UGT85A5 (UDP-glycosyltransferase 85A5), Arabidopsis thaliana

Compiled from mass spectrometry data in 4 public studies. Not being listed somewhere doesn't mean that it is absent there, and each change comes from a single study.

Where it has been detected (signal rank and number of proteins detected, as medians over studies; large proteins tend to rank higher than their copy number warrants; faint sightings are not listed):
- leaf epidermis	rank 1100 of 3700 (1 study)
- seed	rank 2500 of 7800 (1 study)

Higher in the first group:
- Cvi-0 vs Col-0, imbibed seeds, monosomal fraction — seeds of Arabidopsis thaliana accession Cvi-0 vs seeds of Arabidopsis thaliana accession Col-0 — 2.9× (n=3)
- Cvi-0 vs Col-0, imbibed seeds, polysomal fraction — seeds of Arabidopsis thaliana accession Cvi-0 vs seeds of Arabidopsis thaliana accession Col-0 — 4.2× (n=3)
- carbon starvation vs control with carbon — Arabidopsis thaliana Col-0 plants — 2.6× (n=4)
- carbon starvation vs control with carbon, in atg5 knockout — Arabidopsis thaliana plants — 2.6× (n=4)

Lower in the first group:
- nitrogen starvation vs control with nitrogen, in atg8 nine-gene mutant — Arabidopsis thaliana plants — quantified only in atg8 control (n=4)